**Mesocricetus auratus Rab35 (Ras-related protein Rab-35 isoform X1) [A0A1U7R1E1]**

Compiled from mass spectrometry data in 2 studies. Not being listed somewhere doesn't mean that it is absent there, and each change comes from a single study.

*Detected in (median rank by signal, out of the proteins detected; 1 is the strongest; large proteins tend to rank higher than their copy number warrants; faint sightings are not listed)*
BHK-21 cells; #1800 of 7000 (1 study)
inferior colliculus; #1600 of 5000 (1 study)

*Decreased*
4 °C cold exposure vs 37 °C [hamster BHK-21 fibroblast cells]: 1.3-fold (n=4)